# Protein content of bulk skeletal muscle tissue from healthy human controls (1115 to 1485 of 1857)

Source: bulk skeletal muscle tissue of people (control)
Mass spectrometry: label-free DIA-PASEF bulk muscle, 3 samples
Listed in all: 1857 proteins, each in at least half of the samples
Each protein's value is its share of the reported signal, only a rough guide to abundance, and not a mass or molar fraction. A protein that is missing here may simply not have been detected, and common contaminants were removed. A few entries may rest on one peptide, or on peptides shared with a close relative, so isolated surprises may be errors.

1115. TPP2 (Tripeptidyl-peptidase 2)  40 ppm
1116. LACTB2 (Endoribonuclease LACTB2)  40 ppm
1117. ANXA3 (Annexin A3)  40 ppm
1118. PSMB5 (Proteasome subunit beta type-5)  40 ppm
1119. TMEM65 (Transmembrane protein 65)  40 ppm
1120. FAHD2A (Oxaloacetate tautomerase FAHD2A, mitochondrial)  40 ppm
1121. HTT (Huntingtin)  40 ppm, found in 2 of 3
1122. UBE2M (NEDD8-conjugating enzyme Ubc12)  40 ppm
1123. SIAE (Sialate O-acetylesterase)  40 ppm
1124. RPS11 (Small ribosomal subunit protein uS17)  40 ppm
1125. H6PD (GDH/6PGL endoplasmic bifunctional protein)  39 ppm
1126. RHOA (Transforming protein RhoA)  39 ppm
1127. TMED10 (Transmembrane emp24 domain-containing protein 10)  39 ppm
1128. RPS28 (Small ribosomal subunit protein eS28)  39 ppm
1129. NME1 (Nucleoside diphosphate kinase A)  39 ppm
1130. TAGLN2 (Transgelin-2)  39 ppm
1131. EIF3I (Eukaryotic translation initiation factor 3 subunit I)  39 ppm
1132. SLC25A5 (ADP/ATP translocase 2)  39 ppm
1133. SUN2 (SUN domain-containing protein 2)  39 ppm
1134. TIMM50 (Mitochondrial import inner membrane translocase subunit TIM50)  39 ppm
1135. CLU (Clusterin)  38 ppm
1136. CES2 (Cocaine esterase)  38 ppm
1137. ENOPH1 (Enolase-phosphatase E1)  38 ppm
1138. PLIN5 (Perilipin-5)  38 ppm
1139. SLC2A4 (Solute carrier family 2, facilitated glucose transporter member 4)  38 ppm
1140. DDX17 (Probable ATP-dependent RNA helicase DDX17)  38 ppm
1141. MCCC2 (Methylcrotonoyl-CoA carboxylase beta chain, mitochondrial)  38 ppm
1142. F2 (Prothrombin)  38 ppm
1143. CSNK2B (Casein kinase II subunit beta)  38 ppm
1144. NIT2 (Omega-amidase NIT2)  38 ppm
1145. EIF2S3 (Eukaryotic translation initiation factor 2 subunit 3)  38 ppm
1146. EPRS1 (Bifunctional glutamate/proline--tRNA ligase)  38 ppm
1147. PITRM1 (Presequence protease, mitochondrial)  38 ppm
1148. PSMD10 (26S proteasome non-ATPase regulatory subunit 10)  38 ppm
1149. CNDP2 (Cytosolic non-specific dipeptidase)  37 ppm
1150. ADPRS (ADP-ribosylhydrolase ARH3)  37 ppm
1151. FTL (Ferritin light chain)  37 ppm
1152. MSRB2 (Methionine-R-sulfoxide reductase B2, mitochondrial)  37 ppm
1153. ADHFE1 (Hydroxyacid-oxoacid transhydrogenase, mitochondrial)  37 ppm
1154. LRPAP1 (Alpha-2-macroglobulin receptor-associated protein)  37 ppm
1155. IPO7 (Importin-7)  37 ppm
1156. SUCLG2 (Succinate--CoA ligase [GDP-forming] subunit beta, mitochondrial)  37 ppm
1157. RSU1 (Ras suppressor protein 1)  37 ppm
1158. RAB14 (Ras-related protein Rab-14)  37 ppm
1159. PRKG1 (cGMP-dependent protein kinase 1)  37 ppm
1160. ACTR1A (Alpha-centractin)  37 ppm
1161. PEPD (Xaa-Pro dipeptidase)  37 ppm
1162. HARS1 (Histidine--tRNA ligase, cytoplasmic)  37 ppm
1163. CAVIN2 (Caveolae-associated protein 2)  37 ppm
1164. NDUFB5 (NADH dehydrogenase [ubiquinone] 1 beta subcomplex subunit 5, mitochondrial)  37 ppm
1165. ABHD10 (Palmitoyl-protein thioesterase ABHD10, mitochondrial)  37 ppm
1166. EIF4E (Eukaryotic translation initiation factor 4E)  37 ppm
1167. CUL1 (Cullin-1)  37 ppm
1168. TMED7 (Transmembrane emp24 domain-containing protein 7)  37 ppm
1169. PSMB7 (Proteasome subunit beta type-7)  37 ppm
1170. RPS3A (Small ribosomal subunit protein eS1)  37 ppm
1171. PLAA (Phospholipase A-2-activating protein)  37 ppm
1172. MAPK14 (Mitogen-activated protein kinase 14)  37 ppm
1173. AIMP1 (Aminoacyl tRNA synthase complex-interacting multifunctional protein 1)  37 ppm
1174. CLIP1 (CAP-Gly domain-containing linker protein 1)  37 ppm
1175. DBT (Lipoamide acyltransferase component of branched-chain alpha-keto acid dehydrogenase complex, mitochondrial)  37 ppm
1176. MRPL58 (Large ribosomal subunit protein mL62)  37 ppm
1177. YARS1 (Tyrosine--tRNA ligase, cytoplasmic)  36 ppm
1178. STOM (Stomatin)  36 ppm
1179. DEPTOR (DEP domain-containing mTOR-interacting protein)  36 ppm
1180. SGTA (Small glutamine-rich tetratricopeptide repeat-containing protein alpha)  36 ppm
1181. ARMT1 (Damage-control phosphatase ARMT1)  36 ppm
1182. AKR1A1 (Aldo-keto reductase family 1 member A1)  36 ppm
1183. EIF3G (Eukaryotic translation initiation factor 3 subunit G)  36 ppm
1184. EHBP1L1 (EH domain-binding protein 1-like protein 1)  36 ppm
1185. PARP1 (Poly [ADP-ribose] polymerase 1)  36 ppm
1186. NUDT19 (Acyl-coenzyme A diphosphatase NUDT19)  36 ppm
1187. RAD23A (UV excision repair protein RAD23 homolog A)  36 ppm, found in 2 of 3
1188. PCYT2 (Ethanolamine-phosphate cytidylyltransferase)  36 ppm
1189. GNAI2 (Guanine nucleotide-binding protein G(i) subunit alpha-2)  36 ppm
1190. RPLP0 (Large ribosomal subunit protein uL10)  36 ppm
1191. CHP1 (Calcineurin B homologous protein 1)  36 ppm
1192. CSDE1 (Cold shock domain-containing protein E1)  36 ppm
1193. NEK7 (Serine/threonine-protein kinase Nek7)  36 ppm
1194. CCDC124 (Coiled-coil domain-containing protein 124)  35 ppm
1195. TACC2 (Transforming acidic coiled-coil-containing protein 2)  35 ppm
1196. EIF3C (Eukaryotic translation initiation factor 3 subunit C)  35 ppm
1197. TBCA (Tubulin-specific chaperone A)  35 ppm, found in 2 of 3
1198. PITPNA (Phosphatidylinositol transfer protein alpha isoform)  35 ppm
1199. MTX1 (Metaxin-1)  35 ppm
1200. BCAP29 (B-cell receptor-associated protein 29)  35 ppm
1201. CAPZA1 (F-actin-capping protein subunit alpha-1)  35 ppm
1202. CBR4 (3-oxoacyl-[acyl-carrier-protein] reductase)  35 ppm
1203. CARM1 (Histone-arginine methyltransferase CARM1)  34 ppm
1204. APRT (Adenine phosphoribosyltransferase)  34 ppm
1205. LRRC39 (Leucine-rich repeat-containing protein 39)  34 ppm
1206. CAND1 (Cullin-associated NEDD8-dissociated protein 1)  34 ppm
1207. VPS25 (Vacuolar protein-sorting-associated protein 25)  34 ppm
1208. PA2G4 (Proliferation-associated protein 2G4)  34 ppm
1209. SMTNL2 (Smoothelin-like protein 2)  34 ppm
1210. DNAJA4 (DnaJ homolog subfamily A member 4)  34 ppm
1211. SNTB2 (Beta-2-syntrophin)  34 ppm
1212. FLOT2 (Flotillin-2)  34 ppm
1213. PSMD13 (26S proteasome non-ATPase regulatory subunit 13)  34 ppm
1214. NUDT9 (ADP-ribose pyrophosphatase, mitochondrial)  34 ppm
1215. METTL26 (Methyltransferase-like 26)  34 ppm
1216. LAMB1 (Laminin subunit beta-1)  34 ppm
1217. PAFAH1B3 (Platelet-activating factor acetylhydrolase IB subunit alpha1)  34 ppm
1218. SCARB2 (Lysosome membrane protein 2)  34 ppm
1219. PFDN1 (Prefoldin subunit 1)  34 ppm
1220. CTSB (Cathepsin B)  33 ppm
1221. FITM1 (Fat storage-inducing transmembrane protein 1)  33 ppm
1222. POGLUT3 (Protein O-glucosyltransferase 3)  33 ppm
1223. NDUFAF4 (NADH dehydrogenase [ubiquinone] 1 alpha subcomplex assembly factor 4)  33 ppm
1224. HLA-DRB1 (HLA class II histocompatibility antigen, DRB1 beta chain)  33 ppm
1225. COPS5 (COP9 signalosome complex subunit 5)  33 ppm
1226. MOGS (Mannosyl-oligosaccharide glucosidase)  33 ppm
1227. HINT3 (Adenosine 5'-monophosphoramidase HINT3)  33 ppm
1228. XRCC5 (X-ray repair cross-complementing protein 5)  33 ppm
1229. HPRT1 (Hypoxanthine-guanine phosphoribosyltransferase)  33 ppm
1230. UBQLN1 (Ubiquilin-1)  33 ppm
1231. ACAD8 (Isobutyryl-CoA dehydrogenase, mitochondrial)  33 ppm
1232. MEMO1 (Protein MEMO1)  33 ppm
1233. FLOT1 (Flotillin-1)  33 ppm
1234. DSTN (Destrin)  33 ppm
1235. NSF (Vesicle-fusing ATPase)  33 ppm
1236. EPB42 (Protein 4.2)  33 ppm
1237. XIRP2 (Xin actin-binding repeat-containing protein 2)  33 ppm
1238. CMC2 (COX assembly mitochondrial protein 2 homolog)  33 ppm
1239. GPT2 (Alanine aminotransferase 2)  32 ppm
1240. CD38 (ADP-ribosyl cyclase/cyclic ADP-ribose hydrolase 1)  32 ppm
1241. RPL7 (Large ribosomal subunit protein uL30)  32 ppm
1242. DCAF6 (DDB1- and CUL4-associated factor 6)  32 ppm
1243. IAH1 (Isoamyl acetate-hydrolyzing esterase 1 homolog)  32 ppm
1244. BLMH (Bleomycin hydrolase)  32 ppm
1245. COMTD1 (Catechol O-methyltransferase domain-containing protein 1)  32 ppm
1246. MRPS7 (Small ribosomal subunit protein uS7m)  32 ppm, found in 2 of 3
1247. COASY (Bifunctional coenzyme A synthase)  32 ppm
1248. PSMC5 (26S proteasome regulatory subunit 8)  32 ppm
1249. CUL3 (Cullin-3)  32 ppm
1250. SEPTIN2 (Septin-2)  32 ppm
1251. TMX1 (Thioredoxin-related transmembrane protein 1)  32 ppm
1252. RAP1A (Ras-related protein Rap-1A)  32 ppm
1253. HSD17B10 (3-hydroxyacyl-CoA dehydrogenase type-2)  32 ppm
1254. GSPT2 (Eukaryotic peptide chain release factor GTP-binding subunit ERF3B)  32 ppm
1255. SPRYD4 (SPRY domain-containing protein 4)  32 ppm
1256. PTCD3 (Small ribosomal subunit protein mS39)  31 ppm
1257. OXSR1 (Serine/threonine-protein kinase OSR1)  31 ppm
1258. MICOS10 (MICOS complex subunit MIC10)  31 ppm
1259. IGKV1-27 (Immunoglobulin kappa variable 1-27)  31 ppm
1260. EIF3D (Eukaryotic translation initiation factor 3 subunit D)  31 ppm, found in 2 of 3
1261. ITGA7 (Integrin alpha-7)  31 ppm
1262. SH3BGRL3 (SH3 domain-binding glutamic acid-rich-like protein 3)  31 ppm
1263. STX4 (Syntaxin-4)  31 ppm
1264. RPL4 (Large ribosomal subunit protein uL4)  31 ppm
1265. LNPK (Endoplasmic reticulum junction formation protein lunapark)  31 ppm
1266. VWF (von Willebrand factor)  31 ppm
1267. PPP2R2A (Serine/threonine-protein phosphatase 2A 55 kDa regulatory subunit B alpha isoform)  31 ppm
1268. HBG2 (Hemoglobin subunit gamma-2)  31 ppm, found in 2 of 3
1269. FAM98A (Protein FAM98A)  31 ppm, found in 2 of 3
1270. SERPIND1 (Heparin cofactor 2)  31 ppm
1271. FUS (RNA-binding protein FUS)  31 ppm
1272. MMUT (Methylmalonyl-CoA mutase, mitochondrial)  31 ppm
1273. HYI (Putative hydroxypyruvate isomerase)  31 ppm
1274. PAK2 (Serine/threonine-protein kinase PAK 2)  30 ppm
1275. KARS1 (Lysine--tRNA ligase)  30 ppm
1276. DAD1 (Dolichyl-diphosphooligosaccharide--protein glycosyltransferase subunit DAD1)  30 ppm
1277. HNRNPL (Heterogeneous nuclear ribonucleoprotein L)  30 ppm
1278. PRUNE1 (Exopolyphosphatase PRUNE1)  30 ppm, found in 2 of 3
1279. EIF3A (Eukaryotic translation initiation factor 3 subunit A)  30 ppm
1280. MYL9 (Myosin regulatory light polypeptide 9)  30 ppm
1281. ATP6V1E1 (V-type proton ATPase subunit E 1)  30 ppm, found in 2 of 3
1282. DNPEP (Aspartyl aminopeptidase)  30 ppm
1283. CUL4A (Cullin-4A)  30 ppm
1284. WDR77 (Methylosome protein WDR77)  30 ppm
1285. HNRNPA0 (Heterogeneous nuclear ribonucleoprotein A0)  30 ppm
1286. ANP32E (Acidic leucine-rich nuclear phosphoprotein 32 family member E)  30 ppm
1287. ADI1 (Acireductone dioxygenase)  30 ppm
1288. SVIL (Supervillin)  30 ppm
1289. FAM114A2 (Protein FAM114A2)  30 ppm
1290. BDH1 (D-beta-hydroxybutyrate dehydrogenase, mitochondrial)  30 ppm
1291. G3BP1 (Ras GTPase-activating protein-binding protein 1)  30 ppm
1292. EPHX2 (Bifunctional epoxide hydrolase 2)  29 ppm
1293. SET (Protein SET)  29 ppm
1294. IDI1 (Isopentenyl-diphosphate Delta-isomerase 1)  29 ppm
1295. LIMCH1 (LIM and calponin homology domains-containing protein 1)  29 ppm
1296. SARS1 (Serine--tRNA ligase, cytoplasmic)  29 ppm
1297. SLC27A1 (Long-chain fatty acid transport protein 1)  29 ppm
1298. FBL (rRNA 2'-O-methyltransferase fibrillarin)  29 ppm
1299. PSMB6 (Proteasome subunit beta type-6)  29 ppm
1300. PTGES3L (Putative protein PTGES3L)  29 ppm
1301. RRAD (GTP-binding protein RAD)  29 ppm
1302. CHMP2A (Charged multivesicular body protein 2a)  29 ppm
1303. RPS16 (Small ribosomal subunit protein uS9)  29 ppm
1304. CDK5 (Cyclin-dependent kinase 5)  29 ppm
1305. HSD17B4 (Peroxisomal multifunctional enzyme type 2)  28 ppm
1306. PPP3R1 (Calcineurin subunit B type 1)  28 ppm
1307. DDOST (Dolichyl-diphosphooligosaccharide--protein glycosyltransferase 48 kDa subunit)  28 ppm
1308. RPL18 (Large ribosomal subunit protein eL18)  28 ppm
1309. LRRFIP1 (Leucine-rich repeat flightless-interacting protein 1)  28 ppm
1310. MYO18A (Unconventional myosin-XVIIIa)  28 ppm
1311. RPL13 (Large ribosomal subunit protein eL13)  28 ppm
1312. ATP6V1A (V-type proton ATPase catalytic subunit A)  28 ppm
1313. BOLA2 (BolA-like protein 2)  28 ppm
1314. DYNC1I2 (Cytoplasmic dynein 1 intermediate chain 2)  28 ppm
1315. IGHM (Immunoglobulin heavy constant mu)  28 ppm
1316. RARS1 (Arginine--tRNA ligase, cytoplasmic)  28 ppm
1317. PFDN5 (Prefoldin subunit 5)  28 ppm, found in 2 of 3
1318. ATP1A1 (Sodium/potassium-transporting ATPase subunit alpha-1)  28 ppm
1319. KRT8 (Keratin, type II cytoskeletal 8)  27 ppm
1320. MME (Neprilysin)  27 ppm
1321. PTPN11 (Tyrosine-protein phosphatase non-receptor type 11)  27 ppm
1322. TACO1 (Translational activator of cytochrome c oxidase 1)  27 ppm
1323. PEA15 (Astrocytic phosphoprotein PEA-15)  27 ppm
1324. ADK (Adenosine kinase)  27 ppm
1325. AHSA1 (Activator of 90 kDa heat shock protein ATPase homolog 1)  27 ppm
1326. VPS35 (Vacuolar protein sorting-associated protein 35)  27 ppm
1327. DUSP13A (Dual specificity protein phosphatase 13A)  27 ppm
1328. PHYKPL (5-phosphohydroxy-L-lysine phospho-lyase)  27 ppm
1329. DCUN1D1 (DCN1-like protein 1)  27 ppm
1330. CLNS1A (Methylosome subunit pICln)  27 ppm
1331. TAF15 (TATA-binding protein-associated factor 2N)  27 ppm
1332. TMPO (Lamina-associated polypeptide 2, isoforms beta/gamma)  27 ppm
1333. GLOD4 (Glyoxalase domain-containing protein 4)  27 ppm
1334. SH3GLB2 (Endophilin-B2)  27 ppm
1335. PCCA (Propionyl-CoA carboxylase alpha chain, mitochondrial)  27 ppm, found in 2 of 3
1336. PPM1A (Protein phosphatase 1A)  27 ppm, found in 2 of 3
1337. HNRNPC (Heterogeneous nuclear ribonucleoproteins C1/C2)  27 ppm
1338. GNB2 (Guanine nucleotide-binding protein G(I)/G(S)/G(T) subunit beta-2)  27 ppm
1339. PPIL3 (Peptidyl-prolyl cis-trans isomerase-like 3)  26 ppm, found in 2 of 3
1340. HGS (Hepatocyte growth factor-regulated tyrosine kinase substrate)  26 ppm
1341. PPP1R1A (Protein phosphatase 1 regulatory subunit 1A)  26 ppm
1342. NIBAN1 (Protein Niban 1)  26 ppm, found in 2 of 3
1343. LPIN1 (Phosphatidate phosphatase LPIN1)  26 ppm
1344. NT5C (5'(3')-deoxyribonucleotidase, cytosolic type)  26 ppm, found in 2 of 3
1345. RPS10 (Small ribosomal subunit protein eS10)  26 ppm
1346. LCMT1 (Leucine carboxyl methyltransferase 1)  26 ppm
1347. COPS6 (COP9 signalosome complex subunit 6)  26 ppm
1348. TLN2 (Talin-2)  26 ppm
1349. NUDT2 (Bis(5'-nucleosyl)-tetraphosphatase [asymmetrical])  26 ppm
1350. ASPN (Asporin)  26 ppm
1351. MPST (3-mercaptopyruvate sulfurtransferase)  26 ppm
1352. THOP1 (Thimet oligopeptidase)  26 ppm
1353. XPNPEP1 (Xaa-Pro aminopeptidase 1)  25 ppm
1354. PPP5C (Serine/threonine-protein phosphatase 5)  25 ppm
1355. BAG6 (Large proline-rich protein BAG6)  25 ppm
1356. RPN2 (Dolichyl-diphosphooligosaccharide--protein glycosyltransferase subunit 2)  25 ppm
1357. TGFBI (Transforming growth factor-beta-induced protein ig-h3)  25 ppm
1358. UBE2B (Ubiquitin-conjugating enzyme E2 B)  25 ppm
1359. PSMD12 (26S proteasome non-ATPase regulatory subunit 12)  25 ppm
1360. TMLHE (Trimethyllysine dioxygenase, mitochondrial)  25 ppm
1361. LPP (Lipoma-preferred partner)  25 ppm
1362. NDUFB6 (NADH dehydrogenase [ubiquinone] 1 beta subcomplex subunit 6)  25 ppm
1363. HLA-DRA (HLA class II histocompatibility antigen, DR alpha chain)  25 ppm
1364. MLYCD (Malonyl-CoA decarboxylase, mitochondrial)  25 ppm
1365. GLUL (Glutamine synthetase)  25 ppm
1366. EIF3E (Eukaryotic translation initiation factor 3 subunit E)  25 ppm
1367. LMNB1 (Lamin-B1)  25 ppm
1368. MCU (Calcium uniporter protein, mitochondrial)  25 ppm
1369. SUOX (Sulfite oxidase, mitochondrial)  25 ppm
1370. SOD3 (Extracellular superoxide dismutase [Cu-Zn])  25 ppm
1371. STXBP3 (Syntaxin-binding protein 3)  24 ppm
1372. DCXR (L-xylulose reductase)  24 ppm
1373. PON1 (Serum paraoxonase/arylesterase 1)  24 ppm, found in 2 of 3
1374. VARS1 (Valine--tRNA ligase)  24 ppm, found in 2 of 3
1375. UFC1 (Ubiquitin-fold modifier-conjugating enzyme 1)  24 ppm
1376. ASAH1 (Acid ceramidase)  24 ppm
1377. HLA-A (HLA class I histocompatibility antigen, A alpha chain)  24 ppm
1378. ABLIM1 (Actin-binding LIM protein 1)  24 ppm
1379. PREB (Guanine nucleotide-exchange factor SEC12)  24 ppm
1380. ARMC1 (Armadillo repeat-containing protein 1)  24 ppm
1381. PITHD1 (PITH domain-containing protein 1)  24 ppm
1382. SERPINH1 (Serpin H1)  24 ppm
1383. PPP2R5D (Serine/threonine-protein phosphatase 2A 56 kDa regulatory subunit delta isoform)  24 ppm
1384. CYRIB (CYFIP-related Rac1 interactor B)  24 ppm
1385. GDI1 (Rab GDP dissociation inhibitor alpha)  24 ppm
1386. RPS15 (Small ribosomal subunit protein uS19)  24 ppm, found in 2 of 3
1387. ATP1B4 (Protein ATP1B4)  24 ppm, found in 2 of 3
1388. GAA (Lysosomal alpha-glucosidase)  24 ppm
1389. PPME1 (Protein phosphatase methylesterase 1)  24 ppm
1390. EIF3B (Eukaryotic translation initiation factor 3 subunit B)  24 ppm
1391. TGM2 (Protein-glutamine gamma-glutamyltransferase 2)  23 ppm
1392. ILVBL (2-hydroxyacyl-CoA lyase 2)  23 ppm
1393. MANF (Mesencephalic astrocyte-derived neurotrophic factor)  23 ppm, found in 2 of 3
1394. EIF3K (Eukaryotic translation initiation factor 3 subunit K)  23 ppm
1395. COPA (Coatomer subunit alpha)  23 ppm
1396. RTCA (RNA 3'-terminal phosphate cyclase)  23 ppm
1397. PPP1R12B (Protein phosphatase 1 regulatory subunit 12B)  23 ppm
1398. SHMT2 (Serine hydroxymethyltransferase, mitochondrial)  23 ppm
1399. TSFM (Elongation factor Ts, mitochondrial)  23 ppm
1400. ERLIN2 (Erlin-2)  23 ppm
1401. IDH3G (Isocitrate dehydrogenase [NAD] subunit gamma, mitochondrial)  23 ppm
1402. MAP2K4 (Dual specificity mitogen-activated protein kinase kinase 4)  23 ppm
1403. NTPCR (Cancer-related nucleoside-triphosphatase)  23 ppm, found in 2 of 3
1404. MSI2 (RNA-binding protein Musashi homolog 2)  23 ppm
1405. LMAN2 (Vesicular integral-membrane protein VIP36)  23 ppm
1406. CISD2 (CDGSH iron-sulfur domain-containing protein 2)  23 ppm, found in 2 of 3
1407. PSMB3 (Proteasome subunit beta type-3)  23 ppm
1408. TUBB4A (Tubulin beta-4A chain)  23 ppm
1409. FSCN1 (Fascin)  22 ppm
1410. SEPTIN11 (Septin-11)  22 ppm, found in 2 of 3
1411. CDNF (Cerebral dopamine neurotrophic factor)  22 ppm
1412. IQGAP1 (Ras GTPase-activating-like protein IQGAP1)  22 ppm
1413. VPS26A (Vacuolar protein sorting-associated protein 26A)  22 ppm
1414. MRPS11 (Small ribosomal subunit protein uS11m)  22 ppm
1415. CTBP1 (C-terminal-binding protein 1)  22 ppm
1416. PSMD5 (26S proteasome non-ATPase regulatory subunit 5)  22 ppm
1417. EMD (Emerin)  22 ppm
1418. SMYD2 (N-lysine methyltransferase SMYD2)  22 ppm
1419. TNXB (Tenascin-X)  22 ppm
1420. SCRN3 (Secernin-3)  22 ppm
1421. DMAC1 (Distal membrane-arm assembly complex protein 1)  22 ppm, found in 2 of 3
1422. PCBP2 (Poly(rC)-binding protein 2)  22 ppm
1423. TBC1D4 (TBC1 domain family member 4)  22 ppm, found in 2 of 3
1424. ELAVL1 (ELAV-like protein 1)  22 ppm
1425. UBE2D4 (Ubiquitin-conjugating enzyme E2 D4)  22 ppm
1426. SKP1 (S-phase kinase-associated protein 1)  22 ppm
1427. MYH11 (Myosin-11)  21 ppm
1428. SLC44A2 (Choline transporter-like protein 2)  21 ppm
1429. USP24 (Ubiquitin carboxyl-terminal hydrolase 24)  21 ppm
1430. CLUH (Clustered mitochondria protein homolog)  21 ppm
1431. GNPDA1 (Glucosamine-6-phosphate deaminase 1)  21 ppm
1432. NT5DC1 (5'-nucleotidase domain-containing protein 1)  21 ppm
1433. PRPSAP2 (Phosphoribosyl pyrophosphate synthase-associated protein 2)  21 ppm
1434. IST1 (IST1 homolog)  21 ppm
1435. AFM (Afamin)  21 ppm
1436. PSMC2 (26S proteasome regulatory subunit 7)  21 ppm
1437. EIF4G2 (Eukaryotic translation initiation factor 4 gamma 2)  21 ppm
1438. MRPS31 (Small ribosomal subunit protein mS31)  21 ppm
1439. SARS2 (Serine--tRNA ligase, mitochondrial)  21 ppm
1440. CAVIN3 (Caveolae-associated protein 3)  21 ppm
1441. TPD52L2 (Tumor protein D54)  21 ppm
1442. PRPSAP1 (Phosphoribosyl pyrophosphate synthase-associated protein 1)  21 ppm
1443. AKAP1 (A-kinase anchor protein 1, mitochondrial)  21 ppm
1444. IGHV3-30 (Immunoglobulin heavy variable 3-30)  21 ppm
1445. ILK (Scaffold protein ILK)  21 ppm, found in 2 of 3
1446. DYNC1LI1 (Cytoplasmic dynein 1 light intermediate chain 1)  21 ppm, found in 2 of 3
1447. FABP5 (Fatty acid-binding protein 5)  21 ppm
1448. RRAS (Ras-related protein R-Ras)  21 ppm
1449. SNX3 (Sorting nexin-3)  21 ppm
1450. DNAJC11 (DnaJ homolog subfamily C member 11)  21 ppm, found in 2 of 3
1451. SSBP1 (Single-stranded DNA-binding protein, mitochondrial)  21 ppm
1452. RBKS (Ribokinase)  21 ppm
1453. PPBP (Platelet basic protein)  21 ppm
1454. IARS1 (Isoleucine--tRNA ligase, cytoplasmic)  21 ppm
1455. MFN2 (Mitofusin-2)  20 ppm, found in 2 of 3
1456. CTNNA1 (Catenin alpha-1)  20 ppm
1457. EIF4B (Eukaryotic translation initiation factor 4B)  20 ppm
1458. TMEM14C (Transmembrane protein 14C)  20 ppm
1459. MAPKAPK2 (MAP kinase-activated protein kinase 2)  20 ppm, found in 2 of 3
1460. TBC1D17 (TBC1 domain family member 17)  20 ppm
1461. ABCE1 (ATP-binding cassette sub-family E member 1)  20 ppm
1462. CSNK2A1 (Casein kinase II subunit alpha)  20 ppm
1463. NAGK (N-acetyl-D-glucosamine kinase)  20 ppm
1464. RWDD1 (RWD domain-containing protein 1)  20 ppm, found in 2 of 3
1465. FLNB (Filamin-B)  20 ppm
1466. AASDHPPT (L-aminoadipate-semialdehyde dehydrogenase-phosphopantetheinyl transferase)  20 ppm
1467. EIF2S1 (Eukaryotic translation initiation factor 2 subunit 1)  20 ppm
1468. LAMP2 (Lysosome-associated membrane glycoprotein 2)  20 ppm
1469. DMTN (Dematin)  20 ppm, found in 2 of 3
1470. KYAT1 (Kynurenine--oxoglutarate transaminase 1)  20 ppm
1471. SIRT3 (NAD-dependent protein deacetylase sirtuin-3, mitochondrial)  20 ppm, found in 2 of 3
1472. SPR (Sepiapterin reductase)  20 ppm
1473. ATL2 (Atlastin-2)  20 ppm
1474. DHX9 (ATP-dependent RNA helicase A)  20 ppm
1475. HNRNPUL2 (Heterogeneous nuclear ribonucleoprotein U-like protein 2)  20 ppm, found in 2 of 3
1476. SORBS1 (Sorbin and SH3 domain-containing protein 1)  20 ppm
1477. UBE2K (Ubiquitin-conjugating enzyme E2 K)  19 ppm
1478. SEC22B (Vesicle-trafficking protein SEC22b)  19 ppm, found in 2 of 3
1479. DRG2 (Developmentally-regulated GTP-binding protein 2)  19 ppm
1480. RPS25 (Small ribosomal subunit protein eS25)  19 ppm, found in 2 of 3
1481. ESYT2 (Extended synaptotagmin-2)  19 ppm
1482. RPL19 (Large ribosomal subunit protein eL19)  19 ppm
1483. SRSF1 (Serine/arginine-rich splicing factor 1)  19 ppm
1484. ENPP4 (Bis(5'-adenosyl)-triphosphatase ENPP4)  19 ppm, found in 2 of 3
1485. AARS1 (Alanine--tRNA ligase, cytoplasmic)  19 ppm